**CELE_Y50D7A.3 – phosphorylase kinase in Caenorhabditis elegans [Q9N3L4]**

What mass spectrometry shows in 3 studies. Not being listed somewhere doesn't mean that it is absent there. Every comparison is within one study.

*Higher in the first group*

- adult day 12 vs adult day 2, both control RNAi [whole adult Caenorhabditis elegans worms fed E. coli HT115]: 1.6× (n=5)

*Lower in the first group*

- UV-B (60 mJ/cm2, 6 h) vs mock treatment [whole L1 larvae of Caenorhabditis elegans lin-52(n771) mutants]: 1.8× (n=5)
- tif-1A RNAi vs control RNAi at adult day 12 [whole adult Caenorhabditis elegans worms fed E. coli HT115]: 1.9× (n=5)

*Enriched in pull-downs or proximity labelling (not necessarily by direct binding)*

- GS::RPM-1 (wild-type or ligase-dead) pull-down vs GS::GFP pull-down [mixed-stage Caenorhabditis elegans whole-animal lysates, GS-tag affinity purifications]: 6.8× (n=6)